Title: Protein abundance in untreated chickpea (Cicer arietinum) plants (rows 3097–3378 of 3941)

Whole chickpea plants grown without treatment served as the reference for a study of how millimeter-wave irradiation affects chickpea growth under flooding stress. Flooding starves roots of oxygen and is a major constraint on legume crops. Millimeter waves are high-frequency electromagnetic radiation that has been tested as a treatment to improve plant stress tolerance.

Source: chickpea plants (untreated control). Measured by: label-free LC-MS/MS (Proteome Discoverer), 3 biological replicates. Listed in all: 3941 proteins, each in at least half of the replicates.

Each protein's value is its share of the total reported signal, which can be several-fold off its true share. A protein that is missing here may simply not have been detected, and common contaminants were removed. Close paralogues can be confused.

3097. LOC101494649 Uncharacterized protein LOC101494649; 10 ppm
3098. LOC101488767 protein TIC 55, chloroplastic; 10 ppm
3099. LOC101514438 interactor of constitutive active ROPs 2, chloroplastic; 10 ppm
3100. LOC101493653 Asparagine synthetase [glutamine-hydrolyzing]; 10 ppm
3101. LOC101511137 Uncharacterized protein LOC101511137; 10 ppm
3102. LOC101511909 Large ribosomal subunit protein uL4m; 10 ppm
3103. LOC101509526 serine/arginine-rich splicing factor SR34A isoform X1; 10 ppm
3104. LOC101496300 RING-box protein 1a isoform X2; 10 ppm
3105. LOC101489604 protein HASTY 1; 10 ppm
3106. LOC101491369 Uncharacterized protein LOC101491369; 10 ppm
3107. LOC101494033 putative elongation factor TypA-like SVR3, chloroplastic; 10 ppm
3108. LOC101493331 Large ribosomal subunit protein uL23m; 10 ppm
3109. LOC101512754 putative disease resistance protein At3g14460; 10 ppm
3110. LOC101511311 aspartyl protease family protein 2; 10 ppm
3111. LOC101508276 casein kinase II subunit alpha-4, chloroplastic; 10 ppm
3112. LOC101507351 sorting nexin 2A-like; 10 ppm
3113. LOC101494044 Proteasome subunit beta; 10 ppm
3114. LOC101494469 Prolycopene isomerase; 10 ppm
3115. LOC101498941 early nodulin-93-like; 9.9 ppm
3116. LOC101493235 protein disulfide-isomerase 5-4; 9.9 ppm
3117. LOC101496490 probable inactive receptor kinase At5g58300; 9.9 ppm
3118. LOC101495962 L-gulonolactone oxidase; 9.9 ppm
3119. LOC101499308 Xyloglucan endotransglucosylase/hydrolase; 9.9 ppm
3120. LOC101497796 C2 domain-containing protein At1g53590 isoform X1; 9.9 ppm
3121. LOC101494201 Uncharacterized protein LOC101494201; 9.9 ppm
3122. LOC101514671 coiled-coil domain-containing protein 12; 9.8 ppm
3123. LOC101492784 phototropin-1-like isoform X1; 9.8 ppm
3124. LOC101510091 Arogenate dehydratase; 9.8 ppm
3125. LOC101499972 caffeic acid 3-O-methyltransferase-like; 9.8 ppm
3126. LOC101495761 RNA helicase; 9.8 ppm
3127. LOC101491786 2-alkenal reductase (NADP(+)-dependent)-like; 9.8 ppm, seen in 2 of 3
3128. LOC101502493 suppressor of mec-8 and unc-52 protein homolog 1 isoform X1; 9.7 ppm
3129. LOC101512436 protein CURVATURE THYLAKOID 1C, chloroplastic isoform X1; 9.7 ppm
3130. LOC101501519 secoisolariciresinol dehydrogenase-like; 9.7 ppm
3131. LOC101504383 17.1 kDa class II heat shock protein-like; 9.7 ppm
3132. LOC101494238 ABC transporter B family member 2-like; 9.7 ppm
3133. LOC101514495 outer envelope protein 61; 9.7 ppm
3134. LOC101506046 Phospholipid-transporting ATPase; 9.7 ppm
3135. LOC101497851 tetratricopeptide repeat protein 5-like isoform X1; 9.7 ppm
3136. LOC101506560 serine/threonine-protein phosphatase 4 regulatory subunit 3-like isoform X1; 9.7 ppm
3137. LOC101512825 probable carbohydrate esterase At4g34215; 9.6 ppm
3138. LOC101488615 RING-type E3 ubiquitin transferase; 9.6 ppm
3139. LOC101503565 ubiquitin-60S ribosomal protein L40; 9.6 ppm
3140. LOC101514797 Beta-glucosidase; 9.6 ppm
3141. LOC101504939 alpha N-terminal protein methyltransferase 1; 9.5 ppm
3142. LOC101498708 short-chain type dehydrogenase/reductase-like; 9.5 ppm, seen in 2 of 3
3143. LOC101505310 subtilisin-like protease Glyma18g48580; 9.5 ppm
3144. LOC101493456 outer envelope protein 80, chloroplastic; 9.5 ppm
3145. LOC101499795 Uncharacterized protein LOC101499795; 9.5 ppm
3146. LOC101502224 glycolipid transfer protein 1-like; 9.5 ppm
3147. LOC101496891 Uncharacterized protein LOC101496891; 9.5 ppm
3148. LOC101495134 beta-catenin-like protein 1; 9.5 ppm
3149. LOC101506636 outer envelope pore protein 24, chloroplastic; 9.4 ppm
3150. LOC101498497 Pectate lyase; 9.4 ppm
3151. LOC101495868 sucrose transport protein-like; 9.4 ppm
3152. LOC101504219 Uncharacterized protein LOC101504219; 9.4 ppm
3153. LOC101489122 fructokinase-like 1, chloroplastic; 9.4 ppm
3154. LOC101496556 Uncharacterized protein LOC101496556 isoform X1; 9.4 ppm
3155. LOC101490326 signal recognition particle receptor subunit alpha; 9.4 ppm
3156. LOC105852506 Uncharacterized protein LOC105852506; 9.4 ppm
3157. LOC101515018 xanthoxin dehydrogenase; 9.3 ppm
3158. LOC101490905 bifunctional TH2 protein, mitochondrial; 9.3 ppm
3159. LOC101498205 pleiotropic drug resistance protein 1-like; 9.3 ppm
3160. UGT92A6 Glycosyltransferase; 9.3 ppm
3161. LOC101514177 UDP-arabinose 4-epimerase 1; 9.3 ppm
3162. LOC101502887 aspartate--tRNA ligase, chloroplastic/mitochondrial; 9.3 ppm
3163. LOC101508154 Uncharacterized protein LOC101508154; 9.2 ppm
3164. LOC101515424 protein GLUTELIN PRECURSOR ACCUMULATION 3 isoform X2; 9.2 ppm
3165. LOC101511919 serine/threonine-protein kinase BSK2 isoform X1; 9.2 ppm
3166. LOC101503967 protein SCO1 homolog 2, mitochondrial; 9.2 ppm
3167. LOC101489487 SNF1-related protein kinase regulatory subunit beta-1; 9.2 ppm
3168. LOC101490591 Tubulin-specific chaperone D; 9.1 ppm
3169. LOC101496902 nuclear pore complex protein NUP43; 9.1 ppm
3170. LOC101513997 ER membrane protein complex subunit 10; 9.1 ppm
3171. LOC101497452 (1->3)-beta-glucan endohydrolase; 9.1 ppm
3172. LOC101512763 7-dehydrocholesterol reductase; 9 ppm
3173. LOC101515628 histone-lysine N-methyltransferase ASHR2-like; 9 ppm
3174. LOC101493955 4-diphosphocytidyl-2C-methyl-D-erythritol synthase; 9 ppm
3175. LOC101504410 adenosine deaminase-like protein isoform X1; 9 ppm
3176. LOC101498039 NHL repeat-containing protein 2; 9 ppm
3177. LOC101488574 Tetratricopeptide repeat protein 38; 9 ppm
3178. LOC101511389 short-chain type dehydrogenase/reductase-like; 9 ppm
3179. LOC101506388 Serine/threonine protein phosphatase 2A regulatory subunit; 9 ppm
3180. LOC101489346 Altered inheritance of mitochondria protein 24, mitochondrial; 9 ppm
3181. LOC101500135 interactor of constitutive active ROPs 3 isoform X1; 9 ppm
3182. LOC101500231 protein MAINTENANCE OF PSII UNDER HIGH LIGHT 1; 9 ppm
3183. LOC101496185 Uncharacterized protein At1g03900; 9 ppm
3184. LOC101511728 lactoylglutathione lyase; 8.9 ppm
3185. LOC101513136 Dirigent protein; 8.9 ppm
3186. LOC101495358 probable carboxylesterase 12; 8.9 ppm
3187. LOC101490850 Serine/threonine-protein phosphatase; 8.9 ppm
3188. LOC101504587 Flap endonuclease 1; 8.9 ppm, seen in 2 of 3
3189. LOC101510309 Peptidylprolyl isomerase; 8.9 ppm
3190. LOC101506946 myosin-binding protein 1; 8.9 ppm
3191. LOC101499709 probable protein phosphatase 2C 9; 8.8 ppm
3192. LOC101494653 protein trichome birefringence-like 19; 8.8 ppm
3193. LOC101514697 Urease; 8.8 ppm
3194. LOC101513215 Succinate dehydrogenase [ubiquinone] flavoprotein subunit, mitochondrial; 8.8 ppm
3195. LOC101513990 Uncharacterized protein LOC101513990; 8.8 ppm
3196. LOC101507671 UV-B-induced protein At3g17800, chloroplastic; 8.8 ppm
3197. LOC101493012 Pyruvate decarboxylase; 8.8 ppm
3198. LOC101496288 importin-11; 8.8 ppm
3199. LOC101512726 Peroxidase; 8.7 ppm
3200. LOC101510394 replication factor C subunit 3; 8.7 ppm
3201. LOC101506877 (S)-2-hydroxy-acid oxidase; 8.7 ppm
3202. LOC101512742 basic blue protein-like; 8.7 ppm
3203. LOC101513958 Uncharacterized protein LOC101513958 isoform X1; 8.6 ppm
3204. LOC101501891 sucrose nonfermenting 4-like protein; 8.6 ppm
3205. LOC101508598 Uncharacterized protein LOC101508598 isoform X1; 8.6 ppm
3206. LOC101514047 40S ribosomal protein S26; 8.6 ppm
3207. LOC101511714 proline-rich protein 2; 8.6 ppm
3208. LOC101492177 Late embryogenesis abundant protein group 4; 8.6 ppm
3209. LOC101512334 Superoxide dismutase; 8.6 ppm
3210. LOC101496509 ADP-ribosylation factor GTPase-activating protein AGD7-like; 8.6 ppm
3211. LOC101493863 ABC transporter I family member 17; 8.5 ppm
3212. LOC101495955 histone-lysine N-methyltransferase, H3 lysine-9 specific SUVH1-like; 8.5 ppm
3213. LOC101506524 calcium-dependent protein kinase 29; 8.5 ppm
3214. LOC101489016 multiple organellar RNA editing factor 3, mitochondrial; 8.5 ppm
3215. LOC101510452 protein SHOOT GRAVITROPISM 6-like isoform X1; 8.5 ppm
3216. LOC101515231 Uncharacterized protein LOC101515231; 8.5 ppm
3217. LOC101513148 putative cell division cycle ATPase; 8.5 ppm
3218. LOC101492676 ubiquinol-cytochrome-c reductase complex assembly factor 1; 8.5 ppm
3219. LOC101489984 heme-binding-like protein At3g10130, chloroplastic; 8.5 ppm
3220. LOC101497244 Serine/threonine-protein phosphatase; 8.4 ppm
3221. LOC101512385 Uncharacterized protein LOC101512385; 8.4 ppm
3222. LOC101494183 Anthranilate phosphoribosyltransferase; 8.4 ppm
3223. LOC101505039 Uncharacterized protein LOC101505039; 8.4 ppm
3224. LOC101511342 probable inactive receptor kinase At5g58300; 8.4 ppm
3225. LOC101506252 chaperonin 60 subunit beta 4, chloroplastic isoform X1; 8.4 ppm
3226. LOC101514323 Uncharacterized protein LOC101514323; 8.4 ppm
3227. LOC101507006 subtilisin-like protease SBT2.6; 8.4 ppm
3228. LOC101511770 Peptidyl-prolyl cis-trans isomerase; 8.3 ppm
3229. LOC101499901 trafficking protein particle complex subunit 12; 8.3 ppm
3230. LOC101492836 Uncharacterized protein LOC101492836 isoform X1; 8.3 ppm
3231. LOC101494089 3-dehydrosphinganine reductase TSC10A; 8.3 ppm
3232. LOC101508984 Uncharacterized TPR repeat-containing protein At1g05150-like; 8.3 ppm
3233. LOC101509748 Tubulin-folding cofactor C; 8.2 ppm
3234. LOC101493821 Ubiquitin carboxyl-terminal hydrolase; 8.2 ppm
3235. LOC101501071 monosaccharide-sensing protein 2-like; 8.2 ppm
3236. LOC101492445 Inositol oxygenase; 8.2 ppm
3237. LOC101512563 membrane metalloprotease ARASP, chloroplastic-like; 8.2 ppm
3238. LOC101489240 class I heat shock protein-like; 8.2 ppm
3239. LOC101496001 receptor-like kinase TMK4; 8.1 ppm
3240. LOC101501748 protein SWEETIE; 8.1 ppm
3241. LOC101513536 Pyruvate, phosphate dikinase; 8.1 ppm
3242. LOC101500079 AT-hook motif nuclear-localized protein; 8.1 ppm
3243. LOC101499968 transmembrane protein 33 homolog; 8.1 ppm
3244. LOC101496267 Uncharacterized protein LOC101496267; 8.1 ppm
3245. LOC101496856 tankyrase; 8.1 ppm
3246. LOC101511107 PHD finger protein ALFIN-LIKE 2-like; 8.1 ppm
3247. LOC101510221 Cytochrome b561 and DOMON domain-containing protein; 8.1 ppm
3248. LOC101488604 TOM1-like protein 2; 8 ppm
3249. LOC101493743 transmembrane protein 120 homolog; 8 ppm
3250. LOC101494961 DNA damage-repair/toleration protein DRT100; 8 ppm
3251. LOC101497502 multisubstrate pseudouridine synthase 7; 8 ppm
3252. LOC101510488 2-oxoisovalerate dehydrogenase subunit alpha 2, mitochondrial-like; 8 ppm
3253. LOC101496017 BAG family molecular chaperone regulator 4-like; 8 ppm
3254. LOC101507700 mitochondrial substrate carrier family protein C; 8 ppm
3255. LOC101504782 trafficking protein particle complex subunit 8 isoform X2; 7.9 ppm
3256. LOC101501765 rhodanese-like/PpiC domain-containing protein 12, chloroplastic; 7.9 ppm
3257. LOC101497232 UPF0613 protein PB24D3.06c isoform X1; 7.9 ppm
3258. LOC101491866 ras-related protein RABE1c-like; 7.9 ppm
3259. LOC101499482 probable ubiquitin-conjugating enzyme E2 23; 7.9 ppm
3260. LOC101491539 GDSL esterase/lipase LTL1-like; 7.9 ppm
3261. LOC101508429 Uncharacterized protein LOC101508429; 7.9 ppm
3262. LOC101490103 proton pump-interactor 1-like; 7.9 ppm
3263. LOC101494732 probable calcium-binding protein CML21; 7.8 ppm
3264. LOC101493022 two pore calcium channel protein 1; 7.8 ppm
3265. LOC101498793 Uncharacterized acetyltransferase At3g50280-like; 7.8 ppm
3266. LOC101512677 Replication protein A subunit; 7.8 ppm
3267. LOC101497679 NAD(P)H dehydrogenase (quinone); 7.8 ppm
3268. LOC101503774 probable transcription factor PosF21; 7.8 ppm
3269. LOC101506445 PI-PLC X domain-containing protein At5g67130; 7.8 ppm
3270. LOC101492596 naringenin,2-oxoglutarate 3-dioxygenase-like; 7.7 ppm
3271. lrr DNA-damage-repair/toleration protein DRT100-like; 7.7 ppm
3272. LOC101494601 serine/threonine-protein kinase SRK2A-like; 7.7 ppm
3273. LOC101498115 nudix hydrolase 19, chloroplastic; 7.7 ppm
3274. LOC101512277 Glutamine--fructose-6-phosphate transaminase (isomerizing); 7.7 ppm
3275. LOC101501240 AP-4 complex subunit mu-like isoform X1; 7.7 ppm
3276. LOC101502170 Hexosyltransferase; 7.6 ppm
3277. LOC101513167 strigolactone esterase RMS3; 7.6 ppm
3278. LOC101502689 Lipoyl synthase, mitochondrial; 7.6 ppm
3279. LEG legumin-like; 7.6 ppm
3280. LOC101489661 Ribonuclease Z; 7.6 ppm
3281. LOC101507495 signal peptide peptidase-like 2; 7.6 ppm
3282. LOC101501486 early light-induced protein, chloroplastic-like; 7.6 ppm
3283. LOC101497856 Uncharacterized protein LOC101497856; 7.6 ppm
3284. LOC101501138 Non-specific serine/threonine protein kinase; 7.5 ppm
3285. LOC101509527 probable inactive ATP-dependent zinc metalloprotease FTSHI 4, chloroplastic; 7.5 ppm
3286. LOC101504065 la-related protein 1B-like; 7.5 ppm
3287. LOC101497104 exosome complex component RRP41-like; 7.5 ppm
3288. LOC101511336 tRNA 4-demethylwyosine synthase (AdoMet-dependent); 7.5 ppm
3289. LOC101505569 KH domain-containing protein At4g18375; 7.5 ppm
3290. LOC101491573 Uncharacterized protein LOC101491573 isoform X1; 7.4 ppm
3291. LOC101492101 IAA-amino acid hydrolase ILR1-like 5; 7.4 ppm
3292. LOC101511962 cell division cycle 5-like protein; 7.4 ppm
3293. LOC101506810 11-oxo-beta-amyrin 30-oxidase-like; 7.4 ppm
3294. LOC101498330 Inositol-1-monophosphatase; 7.4 ppm
3295. LOC101506806 Uncharacterized protein LOC101506806; 7.4 ppm
3296. LOC101506323 syntaxin-32-like; 7.4 ppm
3297. LOC101501736 pectinesterase inhibitor 3-like; 7.3 ppm
3298. LOC101510713 filament-like plant protein 4; 7.3 ppm
3299. LOC101488801 calmodulin-binding protein 60 B isoform X1; 7.3 ppm
3300. LOC101503674 chaperone protein ClpB3, chloroplastic-like; 7.3 ppm
3301. LOC101503695 Phosphoenolpyruvate carboxykinase (ATP); 7.3 ppm
3302. LOC101491032 Elongator complex protein 1; 7.3 ppm
3303. LOC101514951 universal stress protein PHOS32-like; 7.3 ppm
3304. LOC101491270 Peptidylprolyl isomerase; 7.3 ppm
3305. MAPK9 Mitogen-activated protein kinase; 7.3 ppm
3306. LOC101501626 Phospholipase D; 7.3 ppm
3307. LOC101511721 flavonoid 3'-monooxygenase-like; 7.3 ppm
3308. LOC101501633 3-hydroxybutyryl-CoA dehydratase-like; 7.3 ppm
3309. LOC101503791 Endo-1,3(4)-beta-glucanase; 7.3 ppm
3310. LOC101510354 Hexosyltransferase; 7.3 ppm
3311. LOC101511808 S-acyltransferase; 7.2 ppm
3312. LOC101504972 Nuclear pore complex protein; 7.2 ppm
3313. LOC101492111 serine/threonine-protein phosphatase 6 regulatory subunit 3-B isoform X1; 7.2 ppm
3314. LOC101500563 D-fructose-1,6-bisphosphate 1-phosphohydrolase; 7.2 ppm, seen in 2 of 3
3315. LOC101512667 Uncharacterized protein LOC101512667; 7.2 ppm
3316. LOC101496676 prostaglandin reductase-3; 7.2 ppm
3317. LOC101514560 Uncharacterized protein LOC101514560; 7.2 ppm, seen in 2 of 3
3318. LOC101509971 DNA ligase; 7.2 ppm
3319. LOC101514652 Cytosine-specific methyltransferase; 7.2 ppm
3320. LOC101499185 pentatricopeptide repeat-containing protein At2g15690, mitochondrial-like; 7.2 ppm
3321. LOC101515094 pre-mRNA-processing factor 17; 7.2 ppm
3322. LOC101489756 UDP-glucuronate 4-epimerase 6; 7.2 ppm
3323. LOC101501557 brefeldin A-inhibited guanine nucleotide-exchange protein 1 isoform X1; 7.1 ppm
3324. LOC101506474 mitochondrial carnitine/acylcarnitine carrier-like protein; 7.1 ppm
3325. LOC101505631 probable beta-D-xylosidase 6; 7.1 ppm
3326. LOC101506403 BSD domain-containing protein 1-like; 7.1 ppm
3327. LOC101505735 putative DUF21 domain-containing protein At3g13070, chloroplastic; 7 ppm
3328. LOC101507925 Anthranilate synthase; 7 ppm
3329. LOC101497670 UDP-glycosyltransferase 83A1-like; 7 ppm
3330. LOC101511085 17.4 kDa class III heat shock protein; 7 ppm
3331. LOC101498303 Ubiquinol oxidase; 7 ppm
3332. LOC101508626 aldose reductase; 7 ppm
3333. LOC101494011 Midasin; 7 ppm
3334. LOC101488968 probable cysteine protease RD21B; 7 ppm
3335. LOC101493389 digalactosyldiacylglycerol synthase 2, chloroplastic; 6.9 ppm
3336. LOC101499554 Transcription elongation factor spt6; 6.9 ppm
3337. LOC101498468 Peroxidase; 6.9 ppm
3338. LOC101499023 exosome complex exonuclease RRP46 homolog isoform X1; 6.9 ppm
3339. LOC101501571 Protein-tyrosine-phosphatase; 6.9 ppm
3340. LOC101504033 photosynthetic NDH subunit of subcomplex B 2, chloroplastic; 6.9 ppm
3341. LOC101504486 Vacuolar protein sorting-associated protein 11 homolog; 6.9 ppm
3342. LOC101495435 Ubiquitinyl hydrolase 1; 6.9 ppm
3343. LOC101507798 ras-related protein RABA1b-like; 6.9 ppm
3344. LOC101490052 protein BLISTER; 6.8 ppm
3345. LOC101495356 histone-lysine N-methyltransferase ASHR2; 6.8 ppm
3346. UGT75L7 Glycosyltransferase; 6.8 ppm
3347. LOC101496077 Phenylalanine ammonia-lyase; 6.8 ppm
3348. LOC101511405 monocopper oxidase-like protein SKU5; 6.8 ppm, seen in 2 of 3
3349. LOC101490573 regulator of MON1-CCZ1 complex; 6.8 ppm
3350. LOC101514095 Sucrose synthase; 6.8 ppm
3351. LOC101507965 Uncharacterized protein LOC101507965; 6.8 ppm
3352. LOC101505513 tyrosine decarboxylase 1 isoform X1; 6.7 ppm
3353. LOC101495293 Eukaryotic translation initiation factor 3 subunit F; 6.7 ppm
3354. LOC101504000 AIR synthase; 6.7 ppm
3355. LOC101512231 Uncharacterized protein LOC101512231; 6.7 ppm
3356. LOC101515223 cyclase-like protein 2; 6.7 ppm
3357. LOC101488621 Uncharacterized protein LOC101488621; 6.7 ppm
3358. LOC101502815 39S ribosomal protein L46, mitochondrial-like; 6.7 ppm
3359. LOC101506366 AP-1 complex subunit gamma; 6.7 ppm
3360. LOC101499279 Threonyl-tRNA synthetase; 6.7 ppm
3361. LOC101506705 kanadaptin; 6.6 ppm
3362. LOC101505499 serine/threonine-protein kinase SAPK2-like; 6.6 ppm
3363. LOC101494467 late embryogenesis abundant protein At3g53040-like; 6.6 ppm
3364. LOC101490199 ribulose bisphosphate carboxylase/oxygenase activase, chloroplastic isoform X1; 6.6 ppm
3365. LOC101503277 DEAD-box ATP-dependent RNA helicase 24 isoform X1; 6.6 ppm
3366. LOC101509851 serine/threonine-protein kinase SRK2A-like; 6.6 ppm
3367. LOC101492815 Probable 6-phosphogluconolactonase; 6.6 ppm
3368. LOC101504853 trafficking protein particle complex II-specific subunit 130 homolog; 6.6 ppm, seen in 2 of 3
3369. LOC101493019 probable NOT transcription complex subunit VIP2 isoform X1; 6.6 ppm
3370. LOC101491617 Uncharacterized protein LOC101491617 isoform X2; 6.6 ppm
3371. LOC101489665 Xyloglucan endotransglucosylase/hydrolase; 6.6 ppm
3372. LOC101510093 Uncharacterized protein LOC101510093 isoform X1; 6.6 ppm
3373. A0A089YMT4 (1->3)-beta-glucan endohydrolase; 6.6 ppm
3374. A0A089WWF8 (1->3)-beta-glucan endohydrolase; 6.6 ppm
3375. LOC101496861 alcohol dehydrogenase-like 5 isoform X1; 6.5 ppm
3376. LOC101489313 protein odr-4 homolog; 6.5 ppm
3377. LOC101510611 histone-lysine N-methyltransferase setd3 isoform X1; 6.5 ppm
3378. LOC101511207 Thiamine pyrophosphokinase; 6.5 ppm